== Pre-mRNA-splicing factor CWC2 (CWC2), Saccharomyces cerevisiae ==

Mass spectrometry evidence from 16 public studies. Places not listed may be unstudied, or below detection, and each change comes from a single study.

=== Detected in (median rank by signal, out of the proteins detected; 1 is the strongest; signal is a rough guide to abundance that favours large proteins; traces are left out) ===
• cultured cells	no. 2300 of 3900 (11 studies, middle half 1600 to 2700)

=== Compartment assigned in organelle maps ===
• nucleus	yeast cells

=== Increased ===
• atg13 deletion vs wild type, both under nitrogen starvation — Saccharomyces cerevisiae W303-derived yeast cells — 1.7x (n=3)
• atg13 pho81 double deletion vs wild type, both under nitrogen starvation — Saccharomyces cerevisiae W303-derived yeast cells — 1.5x (n=3)
• prior heat shock vs no heat shock, 1 h glucose starvation — haploid Saccharomyces cerevisiae cells grown in SCD medium — 1.6x (n=4)

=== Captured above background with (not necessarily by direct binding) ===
• Prp43-TAP pull-down vs untagged control pull-down — TAP pull-downs from Saccharomyces cerevisiae BY4741 cells grown in YPD — quantified only in Prp43-TAP (n=4)

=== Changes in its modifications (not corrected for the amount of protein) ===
• S313 phosphorylation (Q12046): 8 days of starvation vs exponential growth, both untreated — Saccharomyces cerevisiae cells grown in SD medium — 9x higher (n=3)
• S322 phosphorylation (Q12046): nitrogen starvation vs exponential growth, wild type — Saccharomyces cerevisiae wild-type cells grown in synthetic dextrose complete medium — 1.8x lower (n=6)